Title: SYMPK – Symplekin, Chlorocebus sabaeus

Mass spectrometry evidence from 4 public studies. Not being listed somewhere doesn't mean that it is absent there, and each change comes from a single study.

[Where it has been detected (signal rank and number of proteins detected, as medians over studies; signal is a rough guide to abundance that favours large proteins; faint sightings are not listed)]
- Vero E6 cells (Chlorocebus sabaeus with Severe acute respiratory syndrome coronavirus 2); #1600 of 4400 (3 studies, 1200 to 1800)
- Vero E6 cells; #1700 of 5100 (2 studies, 1600 to 1900)
- COS-7 cells; #2400 of 7900 (1 study)